== BP0198, GntR-family transcriptional regulator, Bordetella pertussis ==

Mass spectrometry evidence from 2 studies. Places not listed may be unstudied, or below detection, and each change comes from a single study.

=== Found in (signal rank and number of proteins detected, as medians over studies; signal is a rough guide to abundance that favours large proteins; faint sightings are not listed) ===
- cultured cells: no. 1100 of 2300 (1 study)

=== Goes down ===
- hfq deletion vs wild type, both in iron-depleted medium — Bordetella pertussis Tohama I cultured in Steiner-Scholte medium — quantified only in WT iron-depleted (n=4)
- iron-depleted vs iron-replete medium, hfq mutant — Bordetella pertussis Tohama I cultured in Steiner-Scholte medium — quantified only in hfq mutant iron-replete (n=4)